Title: Sus scrofa Transcription and mRNA export factor ENY2 (ENY2) [A0A4X1TFA2]

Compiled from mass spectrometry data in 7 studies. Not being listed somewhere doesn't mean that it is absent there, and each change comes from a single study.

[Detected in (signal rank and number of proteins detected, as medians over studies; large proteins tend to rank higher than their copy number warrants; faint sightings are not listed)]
* pancreatic ductal organoids — #1700 of 8300 (1 study)
* longissimus dorsi muscle — #2100 of 5100 (1 study)
* pancreas — #2600 of 6500 (2 studies, 2400 to 2800)
* granulosa cells — #2100 of 4300 (1 study)
* liver — #3200 of 5600 (1 study)
* right atrium — #3100 of 5200 (1 study)
* left atrium — #3300 of 5200 (1 study)

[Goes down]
* 6 months vs 0 months old, small-body Lijiang pigs [longissimus dorsi muscle of small-body Lijiang pigs]: 1.9-fold (n=3)